**Human host proteins recovered from archaeological human dental calculus**

Dental calculus is dental plaque that mineralized on the teeth during life, and it traps proteins and DNA from the oral bacteria, from the person's saliva and gums, and from food. Calculus scraped from archaeological teeth was powdered and extracted either with a protocol that recovers DNA and protein together or with a standard protein-only filter-based method. The digests were then analysed by mass spectrometry, and this page covers only the human proteins identified.

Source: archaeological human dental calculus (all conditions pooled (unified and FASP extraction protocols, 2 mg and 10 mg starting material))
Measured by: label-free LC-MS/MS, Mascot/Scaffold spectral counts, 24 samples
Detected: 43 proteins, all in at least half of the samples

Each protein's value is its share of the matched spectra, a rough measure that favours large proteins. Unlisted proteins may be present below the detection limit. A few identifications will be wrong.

rank,gene,amount (%),found_in
1,SERPINC1,9.4,24/24
2,S100A9,8.1,23/24
3,MPO,7.3,23/24
4,SERPINA1,6.8,24/24
5,S100A8,5,24/24
6,DEFA3,3.6,24/24
7,LTF,3.2,21/24
8,CTSG,3,19/24
9,C3,2.6,22/24
10,SERPINA3,2.3,23/24
11,LYZ,2,21/24
12,IGKC,1.8,22/24
13,ELANE,1.6,21/24
14,PGLYRP1,1.6,23/24
15,AMY1A,1.5,22/24
16,RETN,1.5,22/24
17,SERPINB1,1.4,24/24
18,LEG1,1.3,24/24
19,PRTN3,1.2,20/24
20,PIP,1.1,19/24
21,P0DOX5,0.93,21/24
22,SLPI,0.86,20/24
23,CDA,0.81,19/24
24,LCN1,0.69,20/24
25,RNASE3,0.62,16/24
26,SERPING1,0.6,19/24
27,AZGP1,0.59,17/24
28,CP,0.49,18/24
29,IGHA1,0.48,14/24
30,A2M,0.48,16/24
31,ATP5F1A,0.39,17/24
32,BPI,0.38,15/24
33,AZU1,0.37,19/24
34,IGHM,0.34,16/24
35,TGM3,0.31,15/24
36,S100A12,0.31,16/24
37,SERPINB3,0.29,15/24
38,APOA1,0.28,16/24
39,ACTG1,0.26,12/24
40,MSN,0.19,13/24
41,SERPINB10,0.16,13/24
42,TKT,0.14,12/24
43,ENO1,0.14,12/24

Neutrophil granule proteins are prominent, including myeloperoxidase, neutrophil elastase, cathepsin G, myeloblastin, azurocidin, defensin 3 and S100-A8/A9, consistent with inflammatory cells entering plaque from the gum margin. Plasma proteins such as antithrombin-III, alpha-1-antitrypsin and complement C3 likely arrive with gingival crevicular fluid, while salivary proteins such as alpha-amylase, prolactin-inducible protein, lipocalin-1 and lysozyme come from saliva. Values are each protein's share of the summed spectral counts, not absolute amounts. The 24 replicates are repeat digests from fewer individuals, one per individual per extraction protocol. These are ancient, degraded samples, and the list pools both extraction methods and two amounts of starting material.